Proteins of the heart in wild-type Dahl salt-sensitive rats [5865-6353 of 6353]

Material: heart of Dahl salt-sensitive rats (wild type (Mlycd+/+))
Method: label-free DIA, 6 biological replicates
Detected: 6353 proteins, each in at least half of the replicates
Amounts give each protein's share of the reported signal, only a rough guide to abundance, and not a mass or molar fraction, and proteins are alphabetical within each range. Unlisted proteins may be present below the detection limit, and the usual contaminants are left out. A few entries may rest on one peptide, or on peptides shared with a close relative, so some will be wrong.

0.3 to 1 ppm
symbol,accession,protein name
A0A0G2JTJ9,A0A0G2JTJ9,
A0A0G2JXM2,A0A0G2JXM2,Cyclin T1
A0A0G2JZP9,A0A0G2JZP9,"RCG50351, isoform CRA_b"
A0A0G2K3D7,A0A0G2K3D7,Zinc finger and BTB domain containing 1
A0A8I6A3B1,A0A8I6A3B1,Nuclear receptor coactivator 4
A0A8I6AC50,A0A8I6AC50,Tetratricopeptide repeat domain 13
A0A8I6AQI9,A0A8I6AQI9,Elongation factor 1-alpha
A0A8I6AS20,A0A8I6AS20,PHD finger protein 3
A0A8I6ASA7,A0A8I6ASA7,"Spindlin family, member 4"
A0A8I6AU21,A0A8I6AU21,Coiled-coil domain containing 28A
A0A8I6AUF8,A0A8I6AUF8,Olfactory receptor
A0A8I6G920,A0A8I6G920,non-specific serine/threonine protein kinase
AABR07034730.3,E9PSU8,Ig-like domain-containing protein
Aamp,G3V7V2,"Angio-associated, migratory cell protein"
Abca1,A0A8I5ZLK5,ATP binding cassette subfamily A member 1
Abca8,D3ZAE9,ATP binding cassette subfamily A member 8
Ache,P37136,Acetylcholinesterase
Acsl3,Q63151,Fatty acid CoA ligase Acsl3
Acsl4,O35547,Long-chain-fatty-acid--CoA ligase 4
Adck2,D3ZRE6,AarF domain containing kinase 2
Agxt2,Q64565,"Alanine--glyoxylate aminotransferase 2, mitochondrial"
Aldh1a3,Q8K4D8,Retinaldehyde dehydrogenase 3
Ankh,P58366,Mineralization regulator ANKH
Arhgap45,A0A8I5ZKS6,Rho GTPase activating protein 45
Arhgap5,A0A0G2K7N9,Rho GTPase activating protein 5
Atn1,P54258,Atrophin-1
Auts2,A0A8I5Y6H6,Activator of transcription and developmental regulator AUTS2
Axl,E9PSY0,receptor protein-tyrosine kinase
B0BN89,B0BN89,Dihydrouridine synthase 2
B2RYE9,B2RYE9,YEATS domain containing 4
B4galt7,A0A0G2K4C0,"Beta-1,4-galactosyltransferase"
Bcl10,Q9QYN5,B-cell lymphoma/leukemia 10
Bpifb9,Q63751,Vomeromodulin
C1qtnf2,A0A3B0J1M6,Adiponectin h
Cabin1,O88480,Calcineurin-binding protein cabin-1
Cacng6,Q8VHW7,Voltage-dependent calcium channel gamma-6 subunit
Camkmt,B0K012,Calmodulin-lysine N-methyltransferase
Casp6,O35397,Caspase-6
Ccdc137,A0A8I5Y5F8,Coiled-coil domain containing 137
Ccdc149,F1LVF5,Coiled-coil domain containing 149
Ccrl2,D3ZVM9,C-C motif chemokine receptor like 2
Cd302,Q5FVR3,CD302 antigen
Cdc26,Q6YDN7,Anaphase-promoting complex subunit CDC26
Cdk2,Q63699,Cyclin-dependent kinase 2
Cemip2,A0A0G2JZA7,hyaluronoglucosaminidase
Cend1,Q5FVI4,Cell cycle exit and neuronal differentiation protein 1
Cep43,Q4V7C1,Centrosomal protein 43
Cep97,D4AC95,Centrosomal protein 97
Cers4,D3ZU86,Ceramide synthase 4
Ces1f,Q64573,Liver carboxylesterase 1F
Cfap20,Q499T7,Cilia- and flagella-associated protein 20
Cgnl1,D4A3V5,Cingulin-like 1
Chd1,D4AAG9,DNA helicase
Chd3,A0A8I6GIY0,DNA helicase
Cib1,Q9R010,Calcium and integrin-binding protein 1
Cibar1,A0A8I5ZZV0,CBY1 interacting BAR domain containing 1
Cks1b,B2RZ99,Cyclin-dependent kinases regulatory subunit
Clk3,Q63117,Dual specificity protein kinase CLK3
Cndp1,Q66HG3,Beta-Ala-His dipeptidase
Cnot2,A0A8I5Y9U2,"CCR4-NOT transcription complex, subunit 2"
Cntn1,Q63198,Contactin-1
Csf1r,Q00495,Macrophage colony-stimulating factor 1 receptor
Csnk1g3,Q62763,Casein kinase I isoform gamma-3
Ctcf,Q9R1D1,Transcriptional repressor CTCF
Ctf1,Q63086,Cardiotrophin-1
Ctps2,Q5U2N0,CTP synthase 2
Cyb5r4,Q68EJ0,Cytochrome b5 reductase 4
D3ZGE8,D3ZGE8,Splicing factor YJU2
D3ZWU9,D3ZWU9,RING-type E3 ubiquitin transferase
D4A9Q5,D4A9Q5,Carboxypeptidase M
Dapk1,F1LNN8,non-specific serine/threonine protein kinase
Dbh,Q05754,Dopamine beta-hydroxylase
Ddx56,A0A0G2K0E0,ATP-dependent RNA helicase
Dgke,A0A096UWG9,Diacylglycerol kinase
Dhx37,D4A1R0,DEAH-box helicase 37
Dnajc21,A0A0G2QC19,DnaJ heat shock protein family (Hsp40) member C21
Dok1,Q4QQV2,Docking protein 1
Dok7,A0A8I6GLL7,Docking protein 7
Eef2k,P70531,Eukaryotic elongation factor 2 kinase
Egfl7,Q6AZ60,Epidermal growth factor-like protein 7
Elf1,G3V9V2,E74 like ETS transcription factor 1
Elovl5,Q920L7,Very long chain fatty acid elongase 5
ENSRNOG00000062438,A0A8I6APG6,Importin 11
ENSRNOG00000064697,A0A8I6A0F4,Ig-like domain-containing protein
ENSRNOG00000065040,A0A8I6A7R6,Ig-like domain-containing protein
ENSRNOG00000065156,A0A8I5ZPC5,Ig-like domain-containing protein
ENSRNOG00000068908,F1M3X3,Ig-like domain-containing protein
ENSRNOG00000069878,A0A8I6AUG6,Uncharacterized protein
Erlin1,B1WBY7,Erlin
Etv6,F7FKU1,ETS variant transcription factor 6
Exd2,F7FEI8,Exonuclease 3'-5' domain containing 2
Exosc4,D4A4Y0,Exosome component 4
F11,A0A0G2K4I9,Coagulation factor XI
F1LMK3,F1LMK3,Endosome-associated-trafficking regulator 1
Fbxl7,F1M6W6,F-box and leucine-rich repeat protein 7
Fbxo3,D4ABP9,F-box only protein 3
Fbxo31,B2RYN2,F-box only protein 31
Fbxo38,D3ZIK8,F-box protein 38
Fhip1a,A0A8I6GM32,FHF complex subunit HOOK interacting protein 1A
Fuom,D4ACG8,Fucose mutarotase
Fut11,Q68FV3,GDP-fucose protein O-fucosyltransferase 4
Gas2l3,A0A8I6AL26,Growth arrest-specific 2 like 3
Glt8d1,Q6AYF6,Glycosyltransferase 8 domain-containing protein 1
GLTP,B0BNM9,Glycolipid transfer protein
Glyat,Q5PQT3,Glycine N-acyltransferase
Gmpr2,Q5FVP6,GMP reductase
Gorasp1,O35254,Golgi reassembly-stacking protein 1
Gp5,O08770,Platelet glycoprotein V
Gpr108,Q6P6V6,Protein GPR108
Gria3,P19492,Glutamate receptor 3
Gvin1,A0A0G2JTA4,"GTPase, very large interferon inducible 1"
Haao,P46953,"3-hydroxyanthranilate 3,4-dioxygenase"
Hao1,B0BNF9,2-Hydroxyacid oxidase 1
Haus1,Q9R0A8,HAUS augmin-like complex subunit 1
Hdac1,Q4QQW4,Histone deacetylase 1
Hecw2,D4ADD3,HECT-type E3 ubiquitin transferase
Herc2,A0A0G2JUC9,HECT-type E3 ubiquitin transferase
Hirip3,E9PSX7,HIRA interacting protein 3
Hykk,D3ZUX1,Hydroxylysine kinase
Icmt,Q9WVM4,Protein-S-isoprenylcysteine O-methyltransferase
Ifih1,G3V6W5,RNA helicase
Inha,P17490,Inhibin alpha chain
Inpp5f,D3ZKG7,Inositol polyphosphate-5-phosphatase F
Ints5,D3ZTW1,Integrator complex subunit 5
Ints8,D3ZLQ6,Integrator complex subunit 8
Irx4,D3ZRI4,Iroquois homeobox 4
Itgb2,B2RYB8,Integrin beta
Itpr3,Q63269,"Inositol 1,4,5-trisphosphate-gated calcium channel ITPR3"
Jchain,G3V6G1,Immunoglobulin joining chain
Kat7,Q810T5,Histone acetyltransferase KAT7
Kcnj3,P63251,G protein-activated inward rectifier potassium channel 1
Lman2l,A0A8I6G604,"Lectin, mannose-binding 2-like"
LOC120093891,A0A096MJ36,"Lymphocyte antigen 6 complex, locus G6G"
LOC120102832,A0A8I6ADB2,Similar to swan
Loxl3,D3ZP82,Lysyl oxidase homolog
Lpxn,Q5M852,Leupaxin
Lrch3,M0R9W9,Leucine rich repeats and calponin homology domain containing 3
Lrp2,P98158,Low-density lipoprotein receptor-related protein 2
Lyar,Q6AYK5,Cell growth-regulating nucleolar protein
Map3k2,F1M9D0,Mitogen activated protein kinase kinase kinase 2
Map3k4,A0A8I5ZUS1,Mitogen activated protein kinase kinase kinase 4
Map4k2,D3ZXB1,Mitogen-activated protein kinase kinase kinase kinase 2
Map7,A0A8I6GKH8,Microtubule-associated protein 7
Marcksl1,Q9EPH2,MARCKS-related protein
Mcm4,G3V681,DNA replication licensing factor MCM4
Mcpt10,Q06606,Granzyme-like protein 2
Med1,A0A8I6AC46,Mediator of RNA polymerase II transcription subunit 1
Med15,G3V684,Mediator of RNA polymerase II transcription subunit 15
Med4,Q561Q8,Mediator of RNA polymerase II transcription subunit 4
Mepce,G3V656,RNA methyltransferase
Mex3c,D4A2R5,Mex-3 RNA binding family member C
Mex3d,A0A8I5ZUR2,Mex-3 RNA binding family member D
Mfsd10,D3ZD83,Major facilitator superfamily domain containing 10
Mgat1,Q09325,"Alpha-1,3-mannosyl-glycoprotein 2-beta-N-acetylglucosaminyltransferase"
Mgat4b,B2GV39,"Alpha-1,3-mannosyl-glycoprotein 4-beta-N-acetylglucosaminyltransferase B"
Mgrn1,Q5XIQ4,E3 ubiquitin-protein ligase MGRN1
Mki67,D4A0Y6,Marker of proliferation Ki-67
Mmachc,D4A729,Cyanocobalamin reductase / alkylcobalamin dealkylase
Mme,P07861,Neprilysin
Mpdz,O55164,Multiple PDZ domain protein
Mpo,A0A0G2K1A2,Myeloperoxidase
Mpv17l2,D4A9N8,MPV17 mitochondrial inner membrane protein like 2
Mrc2,Q4TU93,C-type mannose receptor 2
Mrgprf,P23749,Mas-related G-protein coupled receptor member F
Msantd4,Q501L3,Myb/SANT-like DNA-binding domain-containing protein 4
Mtrr,Q498R1,Methionine synthase reductase
Myo16,Q9ERC1,Unconventional myosin-XVI
N4bp3,Q3LUD3,Nedd4 binding protein 3
N6amt1,D4ACA2,N-6 adenine-specific DNA methyltransferase 1
Nat1,P50297,Arylamine N-acetyltransferase 1
Ncf4,A0A8I5ZNF3,Neutrophil cytosolic factor 4
Ncor1,Q9WUB5,Nuclear receptor corepressor 1
Nek3,D3ZTD6,NIMA-related kinase 3
Nek4,A0A8I6A574,NIMA-related kinase 4
Nfkb1,Q63369,Nuclear factor NF-kappa-B p105 subunit
Nhej1,Q6AYI4,Non-homologous end-joining factor 1
Nmt2,A0A8I5ZWZ4,Glycylpeptide N-tetradecanoyltransferase
Npr1,P18910,Atrial natriuretic peptide receptor 1
Nrxn1,Q63372,Neurexin-1
Nsdhl,Q5PPL3,"Sterol-4-alpha-carboxylate 3-dehydrogenase, decarboxylating"
Nuak1,D3ZQN8,NUAK family kinase 1
Nudt7,D3ZV74,Nudix hydrolase 7
Nup210l,D3Z8Z6,Nucleoporin 210-like
Nup42,D3ZHV0,Nucleoporin like 2
Oasl,G3V645,2'-5'-oligoadenylate synthase-like protein 1
Olfm5,D3Z8Z4,Similar to RIKEN cDNA E030002O03
Orc2,Q75PQ8,Origin recognition complex subunit 2
Orc3,Q4R180,Origin recognition complex subunit 3
Oscp1,Q4QQS3,Protein OSCP1
Pak6,D3ZQ51,non-specific serine/threonine protein kinase
Parg,Q9QYM2,Poly(ADP-ribose) glycohydrolase
Pbx1,A0A8I5ZR45,PBX homeobox 1
Pdcd2,P47816,Programmed cell death protein 2
Pde4dip,Q9WUJ3,Myomegalin
Pdss1,M0R6Q9,Decaprenyl diphosphate synthase subunit 1
Pdzk1,Q9JJ40,Na(+)/H(+) exchange regulatory cofactor NHE-RF3
Pdzrn3,P68907,E3 ubiquitin-protein ligase PDZRN3
Penk,P04094,Proenkephalin-A
Pgap1,Q765A7,GPI inositol-deacylase
Phospho2,Q66HC4,Pyridoxal phosphate phosphatase PHOSPHO2
Phrf1,Q63625,PHD and RING finger domain-containing protein 1
Pias1,A0A8I6AIY4,Protein inhibitor of activated STAT 1 (Predicted)
Pik3ca,A0A0G2K344,"Phosphatidylinositol 4,5-bisphosphate 3-kinase catalytic subunit alpha isoform"
Pik3r4,P0C0R5,Phosphoinositide 3-kinase regulatory subunit 4
Plcl2,F1M324,Phosphoinositide phospholipase C
Pnpla6,M0R715,Patatin-like phospholipase domain containing 6
Pole4,D3Z9P5,"DNA polymerase epsilon 4, accessory subunit"
Polr3c,Q5XIL3,DNA-directed RNA polymerase III subunit RPC3
Polr3d,Q4FZS9,Polymerase (RNA) III (DNA directed) polypeptide D
Ppm1e,Q80Z30,Protein phosphatase 1E
Ppwd1,D3ZVP6,Peptidylprolyl isomerase domain and WD repeat containing 1
Prcc,B2RYA6,Papillary renal cell carcinoma (Translocation-associated) (Predicted)
Prex2,A0A0G2KA11,"Phosphatidylinositol-3,4,5-trisphosphate-dependent Rac exchange factor 2"
Prg2,Q63189,Bone marrow proteoglycan
Prmt9,D3ZDR5,Protein arginine methyltransferase 9
Prox1,D3ZU00,Prospero homeobox 1
Prpf38a,D3ZGL5,Pre-mRNA-splicing factor 38A
Prpf40b,A0A8I5ZQT3,Pre-mRNA processing factor 40 homolog B
Psmg1,A0A8I6A4K6,Proteasome assembly chaperone 1
Ptpn13,G3V9S3,Tyrosine-protein phosphatase non-receptor type 13
Q5BK47,Q5BK47,Oxysterol-binding protein
Q76GL9,Q76GL9,Amino acid transporter
Q9JMA8,Q9JMA8,"Exostoses (Multiple)-like 3, isoform CRA_a"
R3hcc1,F1LZB0,R3H domain and coiled-coil containing 1
Rasa3,Q9QYJ2,Ras GTPase-activating protein 3
Rbm19,D3ZHU8,RNA binding motif protein 19
Rbm33,D3ZTA8,RNA binding motif protein 33
Rbm42,Q6AXT7,RNA-binding protein 42
Rbmx2,B0BN49,"RNA-binding motif protein, X-linked 2"
Rfx5,D3ZHD7,"Regulatory factor X, 5 (Influences HLA class II expression) (Predicted)"
Rgs12,O08774,Regulator of G-protein signaling 12
Rhoc,A0A8I6AN62,Ras homolog family member C
Rhoj,Q5RJS2,Ras homolog family member J
Ric1,D4A224,Protein RIC1 homolog
Rilpl2,Q6AYA0,RILP-like protein 2
Rimbp2,Q9JIR1,RIMS-binding protein 2
Rnf220,A0A8I6AQ97,Ring finger protein 220
Rnf25,D3ZQ26,Ring finger protein 25
Rpap1,Q3T1I9,RNA polymerase II-associated protein 1
Ryr1,F1LMY4,Ryanodine receptor 1
Scai,A0A8I6GB80,Protein SCAI
Senp7,D3ZF42,Sentrin-specific protease 7
Serac1,A0A8I6B543,Serine active site containing 1
Sergef,D3ZN16,Secretion regulating guanine nucleotide exchange factor
Setd1a,A0A0G2K6T6,"SET domain containing 1A, histone lysine methyltransferase"
Sh2d4a,Q6AYC8,SH2 domain-containing protein 4A
Sh3d19,A0A8I6A086,SH3 domain containing 19
Sidt2,D3ZEH5,SID1 transmembrane family member 2
Slc25a16,P16261,Solute carrier family 25 member 16
Slc35e1,P0C6B1,Solute carrier family 35 member E1
Slc35f6,Q5RKH7,Solute carrier family 35 member F6
Slit2,Q9WVC1,Slit homolog 2 protein
Smarcad1,D3Z9Z9,SWI/SNF-related matrix-associated actin-dependent regulator of chromatin subfamily A containing DEAD/H box 1
Smg5,E9PU03,SMG5 nonsense mediated mRNA decay factor
Smg6,D4A589,SMG6 nonsense mediated mRNA decay factor
Smpdl3b,Q4V7D9,Acid sphingomyelinase-like phosphodiesterase
Snap25,P60881,Synaptosomal-associated protein 25
Snrk,Q63553,SNF-related serine/threonine-protein kinase
Snx16,P57769,Sorting nexin-16
Srp19,B2RZ66,Signal recognition particle 19 kDa protein
Stag2,D3ZXT2,Cohesin subunit SA
Stard4,D3Z9I9,StAR-related lipid transfer (START) domain containing 4 (Predicted)
Stk17b,Q91XS8,Serine/threonine-protein kinase 17B
Stx2,P50279,Syntaxin-2
Sult1c2a,Q9WUW9,Sulfotransferase 1C2A
Surf6,F7F149,Surfeit 6
Syn1,P09951,Synapsin-1
Synj2,O55207,Synaptojanin-2
Sytl4,Q8VHQ7,Synaptotagmin-like protein 4
Taf4,A0A0G2K849,TATA-box binding protein associated factor 4
Taf6,Q63801,Transcription initiation factor TFIID subunit 6
Tceal7,D3ZT37,Transcription elongation factor A protein-like 7
Tek,D3ZCD0,receptor protein-tyrosine kinase
Tex10,D4A401,Testis expressed 10
Tex2,G3V9L1,Testis expressed 2
Tgfb1,P17246,Transforming growth factor beta-1 proprotein
Thap11,D3ZHX2,THAP domain containing 11
Tmc7,D3ZJC3,Transmembrane channel-like protein
Tmem134,D3ZF56,"Similar to 2410001H17Rik protein (Predicted), isoform CRA_c"
Tmem41a,B1WC43,LOC681708 protein
Tmem41b,Q5FVN2,Transmembrane protein 41B
Tnfaip2,D3ZYQ3,TNF alpha induced protein 2
Tnrc6c,D3ZRA6,Trinucleotide repeat containing adaptor 6C
Trim26,P62603,Tripartite motif-containing protein 26
Trim33,D3ZUK4,Tripartite motif-containing 33
Trim63,Q91Z63,E3 ubiquitin-protein ligase TRIM63
Trmt1l,Q496Z9,tRNA (guanine(27)-N(2))-dimethyltransferase
Trmt6,D3ZVK3,tRNA (adenine(58)-N(1))-methyltransferase non-catalytic subunit TRM6
Tsc1,Q9Z136,Hamartin
Ttll5,A0A8I6GJ32,Tubulin tyrosine ligase like 5
Txnl4b,Q5FVI5,Thioredoxin-like protein
Uimc1,Q5PQK4,BRCA1-A complex subunit RAP80
Upb1,Q03248,Beta-ureidopropionase
Usp30,D3ZPG5,Ubiquitin carboxyl-terminal hydrolase 30
Utp4,Q5I0C9,"Cirrhosis, autosomal recessive 1A (Human)"
Vezt,Q5XI52,Vezatin
Vps37b,A0A8I6ACY9,VPS37B subunit of ESCRT-I
Vps8,A0A8I6AEY8,VPS8 subunit of CORVET complex
Vwa5al1,D4A1U8,Similar to RIKEN cDNA 5830475I06
Wrap53,Q5XII5,Telomerase Cajal body protein 1
Wwc2,D4AEJ5,Similar to BH3-only member B protein (Predicted)
Ypel5,D4A4Q3,Protein yippee-like
Zmym3,A0A8I6A895,Zinc finger MYM-type containing 3
Znf513,Q5FWU5,Zinc finger protein 513
Zscan26,D3ZFY2,Zinc finger and SCAN domain containing 26

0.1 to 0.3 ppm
gene name,accession,description
A0A0G2K0G0,A0A0G2K0G0,RUNX1 partner transcriptional co-repressor 1
A0A8I5ZU75,A0A8I5ZU75,Nectin cell adhesion molecule 3
A0A8I6A7Z0,A0A8I6A7Z0,"Retinoic acid receptor, beta"
A0A8I6ANT5,A0A8I6ANT5,"Similar to tumor protein, translationally-controlled 1"
A0A8I6G409,A0A8I6G409,LIM domain binding 1
A0A8I6G4V0,A0A8I6G4V0,Ribosomal protein L10-like
AABR07061001.1,A0A0G2K3L5,Ig-like domain-containing protein
Abcg3l3,A0A8I6ACK9,"ATP-binding cassette, subfamily G (WHITE), member 3-like 3"
Abtb3,D4AC89,BTB domain containing 11
Adap2,Q9JK15,Arf-GAP with dual PH domain-containing protein 2
Adgrl4,Q9ESC1,Adhesion G protein-coupled receptor L4
Ajuba,Q5U2Z2,LIM domain-containing protein ajuba
Albfm1,F7FAY5,Similar to alpha-fetoprotein
Aox3,Q5QE80,Aldehyde oxidase 3
Ap1g2,D3ZGW2,AP-1 complex subunit gamma
Apbb1,P46933,Amyloid beta precursor protein binding family B member 1
Apol7al1,A0A0G2JXY3,Apolipoprotein L 7a like 1
Arhgef10,M0R3X3,Rho guanine nucleotide exchange factor 10
Asah2,Q91XT9,Neutral ceramidase
Asb10,A0A8J8YAH4,Ankyrin repeat and SOCS box-containing 10
Atcay,Q1M168,Caytaxin
Atf2,Q00969,Cyclic AMP-dependent transcription factor ATF-2
Atg4d,M0R5T6,Cysteine protease
B1WC03,B1WC03,Protein AAR2 homolog
Bms1,A0A096MJ94,BMS1 ribosome biogenesis factor
C2cd5,A0A0G2K543,C2 calcium-dependent domain containing 5
C4h3orf20,D4AD91,Similar to chromosome 3 open reading frame 20
Casc3,Q8K3X0,Protein CASC3
Cd248,D3ZN06,"CD248 antigen, endosialin (Predicted)"
Cdan1,D4A1U4,Codanin 1
Cdc27,Q4V8A2,Cell division cycle protein 27 homolog
Cdyl,Q6AYK9,Chromodomain Y-like protein
Cep128,A0A8I6A8E4,Centrosomal protein 128
Cfap418,Q6AY71,Cilia- and flagella-associated protein 418
Cited2,Q99MA1,"Cbp/p300-interacting transactivator, with Glu/Asp-rich carboxy-terminal domain, 2"
Clstn1,Q6Q0N0,Calsyntenin-1
Col4a3,F1LRJ1,Collagen type IV alpha 3 chain
Cpne6,D4ACG7,Copine 6
Cyp2c11,P08683,Cytochrome P450 2C11
Cyth4,A0A0G2K0A0,Cytohesin 4
D3ZJ08,D3ZJ08,Histone H3
D4A5Z0,D4A5Z0,Hexosyltransferase
Ddr2,B1WC09,receptor protein-tyrosine kinase
Dhx38,D4A321,RNA helicase
Eef1akmt4,D4ADU7,EEF1A lysine methyltransferase 4
Ep400,A0A0G2JU09,E1A binding protein p400
Epha2,D3ZBN3,receptor protein-tyrosine kinase
Ern1,A0A0G2K2H4,non-specific serine/threonine protein kinase
Fam13b,A0A8I5ZRM9,"Family with sequence similarity 13, member B"
Fam241a,A0A8I5ZRI5,Family with sequence similarity 241 member A
Fbxw11,A0A8I6GIW9,F-box and WD repeat domain containing 11
Fhod1,A0A0G2JZ38,Formin homology 2 domain containing 1
Fpgs,M0R401,Folylpolyglutamate synthase
Ghdc,D3ZX06,GH3 domain containing
Gnai1,P10824,Guanine nucleotide-binding protein G(i) subunit alpha-1
Gpr155,D3ZWM3,G protein-coupled receptor 155
Gpsm3,Q6MG88,G-protein-signaling modulator 3
Grn,P23785,Progranulin
Heatr5a,A0A8I6AF96,HEAT repeat containing 5A
Hmbox1,A0A8I6GJY0,Homeobox containing 1
Hps3,D3ZGG8,Hermansky-Pudlak syndrome 3 protein homolog
Htatip2,B0BNF8,Protein HTATIP2
Ighl9,A0A8I6A6J2,Ig-like domain-containing protein
Il15ra,A0A8I6AI14,Interleukin 15 receptor subunit alpha
Irf7,Q3SWU2,Interferon regulatory factor 7
Isy1,Q6AYB3,Pre-mRNA-splicing factor ISY1 homolog
Klhdc3,Q6AYI2,Kelch domain-containing protein 3
Klhl13,F1LM44,Kelch-like family member 13
Krt18,Q5BJY9,"Keratin, type I cytoskeletal 18"
Lcp2,A0A8J8YIH6,Lymphocyte cytosolic protein 2
Lrwd1,A0A140UHX1,Leucine-rich repeat and WD repeat-containing protein 1
Med24,Q4V8B3,Mediator of RNA polymerase II transcription subunit 24
Mettl8,D3ZFN6,tRNA N(3)-methylcytidine methyltransferase
Mob1b,D4A1V7,MOB kinase activator 1B
Mphosph6,M0RDX0,M phase phosphoprotein 6
Mpnd,A0A8J8XFB8,MPN domain containing
Mrm2,D3ZGI8,Mitochondrial rRNA methyltransferase 2
Mtss2,D4A3S6,MTSS I-BAR domain containing 2
Myl7,F1M7K3,Myosin light chain 7
Myo7b,A0A0G2K3A7,Myosin VIIb
Myrip,Q7TNY7,Rab effector MyRIP
Napb,P85969,Beta-soluble NSF attachment protein
Napsa,F7FL28,Napsin A aspartic peptidase
Nckipsd,D3ZWX4,NCK interacting protein with SH3 domain
Nkrf,A0A0U1RRZ3,NF-kappaB repressing factor
Nup210,P11654,Nuclear pore membrane glycoprotein 210
Pah,P04176,Phenylalanine-4-hydroxylase
Patj,F1MAD2,InaD-like protein
Per1,Q8CHI5,Period circadian protein homolog 1
Pls1,A0A0G2QC04,Plastin 1
Plvap,Q9WV78,Plasmalemma vesicle-associated protein
Pomt2,Q14U74,Dolichyl-phosphate-mannose--protein mannosyltransferase
Ppp4r3a,A0A8I6AS21,"Protein phosphatase 4, regulatory subunit 3A"
Prdm15,D3ZQ99,PR/SET domain 15
Pus10,A0A0G2K0U8,tRNA pseudouridine(55) synthase
Pyurf,Q5U1Z8,"Protein preY, mitochondrial"
Q6AXR1,Q6AXR1,"TBC1 domain family, member 20"
Rab43,Q53B90,Ras-related protein Rab-43
Rad9a,D3ZXM2,Cell cycle checkpoint control protein
Rb1cc1,D3ZHK4,RB1-inducible coiled-coil 1
Rcor2,Q5FWT8,REST corepressor 2
Rcor3,B5DFE7,REST corepressor 3
Rexo4,F7ESM1,RNA exonuclease 4
Ric8b,Q80ZG0,Chaperone Ric-8B
Rif1,A0A8I6AHX2,Replication timing regulatory factor 1
Rin1,P97680,Ras and Rab interactor 1
Rps6kc1,A0A0G2KB60,non-specific serine/threonine protein kinase
Samd4b,D4A769,Sterile alpha motif domain containing 4B
Serpina11,Q7TPA5,Serpin A11
Sigirr,Q4V892,Single Ig IL-1-related receptor
Skap2,Q920G0,Src kinase-associated phosphoprotein 2
Slc18a2,Q01827,Synaptic vesicular amine transporter
Slc38a10,E9PT23,Solute carrier family 38 member 10
Slc6a6,P31643,Sodium- and chloride-dependent taurine transporter
Smurf2,F1M3F2,E3 ubiquitin-protein ligase
Spp2,Q62740,Secreted phosphoprotein 24
Stk11ip,A0A0G2K9H2,Serine/threonine-protein kinase 11-interacting protein
Sugct,Q68FU4,Succinyl-CoA:glutarate CoA-transferase
Syt1,P21707,Synaptotagmin-1
Tango6,D4AAU1,Transport and golgi organization 6 homolog
Tbc1d7,D4AAY4,TBC1 domain family member 7
Timm17b,A0A8J8XD91,Translocase of inner mitochondrial membrane 17b
Tm9sf1,Q66HF2,Transmembrane 9 superfamily member 1
Tmco3,D4A9M9,Transmembrane and coiled-coil domains 3
Tnpo2,D3ZER6,Transportin 2
Tnrc6a,A0A8I6GAR2,Trinucleotide repeat containing adaptor 6A
Tp53bp2,A0A8I6AMB5,"Tumor protein p53 binding protein, 2"
Tpcn1,Q9WTN5,Two pore calcium channel protein 1
Tssc4,Q5XIB1,U5 small nuclear ribonucleoprotein TSSC4
Tulp3,F1M656,Tubby-like protein
Ugt1a6,P08430,UDP-glucuronosyltransferase 1A6
Uhrf1,Q7TPK1,E3 ubiquitin-protein ligase UHRF1
Usp33,F1LPJ7,Ubiquitin carboxyl-terminal hydrolase
Whr1,A0A8I5ZJ96,Serine/threonine kinase 19
Xkr5,F7F7I4,XK-related protein
Xpc,D4A3D8,"XPC complex subunit, DNA damage recognition and repair factor"
Zc3h12a,A0JPN4,Endoribonuclease ZC3H12A
Zfp644,A0A8I6A9B0,Zinc finger protein 644

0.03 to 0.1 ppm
symbol,accession,protein name
A0A8I6A1K5,A0A8I6A1K5,Uncharacterized LOC102551518
Apc,P70478,Adenomatous polyposis coli protein
B0BMZ1,B0BMZ1,Family with sequence similarity 241 member B
Bltp1,A0A096MJT6,Similar to RIKEN cDNA D630029K19
Cep85,A0A0G2JUV7,Centrosomal protein 85
Ciart,D3ZPV3,Circadian associated repressor of transcription
Cyp20a1,Q6P7D4,Cytochrome P450 20A1
Fbxw4,D4A2V7,F-box and WD repeat domain containing 4
Fes,D4A584,Tyrosine-protein kinase
Fgd6,A0A0G2K7L6,"FYVE, RhoGEF and PH domain containing 6"
Fhip2a,D4A3I5,FHF complex subunit HOOK interacting protein 2A
Ftsj1,D3ZZA1,Putative tRNA (cytidine(32)/guanosine(34)-2'-O)-methyltransferase
Glyatl1,B1H250,Glycine N-acyltransferase-like protein
Ift25,B1WC57,"Heat shock protein family B (small), member 11"
Ift46,Q6AXQ9,Intraflagellar transport protein 46 homolog
Ipo11,A0A8I5ZYN9,Similar to importin 11
Itpr2,P29995,"Inositol 1,4,5-trisphosphate-gated calcium channel ITPR2"
Lamc2,F1LRH4,Laminin subunit gamma 2
Meak7,D4A255,"MTOR associated protein, eak-7 homolog"
Mib2,Q68LP1,E3 ubiquitin-protein ligase MIB2
N4bp2,A0A8I6GHF3,NEDD4 binding protein 2
Nfrkb,D4A421,Nuclear factor related to kappa B binding protein
Nr1d1,Q63503,Nuclear receptor subfamily 1 group D member 1
Polr3a,E9PTB6,DNA-directed RNA polymerase subunit
Rft1,D4A6W4,Protein RFT1 homolog
Scaf1,Q63624,"Splicing factor, arginine/serine-rich 19"
Smim29,A0A0G2K1X2,"RGD1564450 (Predicted), isoform CRA_b"
Thra,P63059,Thyroid hormone receptor alpha
Tmcc3,D3ZLE2,Transmembrane and coiled-coil domain family 3
Usp36,A0A0G2K033,Ubiquitin specific peptidase 36
Vcf1,G3V6D5,"Family with sequence similarity 104, member A"
Xaf1,A0A8I5ZLW0,XIAP associated factor 1
Zhx1,Q8R515,Zinc fingers and homeoboxes protein 1

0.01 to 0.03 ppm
id,accession,protein name
A0A0G2K920,A0A0G2K920,Serine/threonine-protein kinase tousled-like 1
Idi1,O35760,Isopentenyl-diphosphate Delta-isomerase 1
Ints14,Q66H58,Integrator complex subunit 14
Itpripl1,Q66H52,"Inositol 1,4,5-trisphosphate receptor-interacting protein-like 1"
Pde11a,Q8VID6,"Dual 3',5'-cyclic-AMP and -GMP phosphodiesterase 11A"

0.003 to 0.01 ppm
gene name,accession,protein name
Lyst,A0A8I6B436,Lysosomal trafficking regulator
Zdhhc7,Q923G5,Palmitoyltransferase ZDHHC7

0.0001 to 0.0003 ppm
gene,protein id,description
Dnah17,D4A599,"Dynein, axonemal, heavy chain 17"
Ints11,Q3MHC2,Integrator complex subunit 11
Nsmaf,F1M974,Neutral sphingomyelinase activation associated factor
Rpap2,Q5I0E6,RNA polymerase II subunit B1 CTD phosphatase Rpap2

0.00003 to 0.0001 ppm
gene name,protein id,protein name
Gpihbp1,D3ZZL5,Glycosylphosphatidylinositol anchored high density lipoprotein binding protein 1
Plscr1,P58195,Phospholipid scramblase 1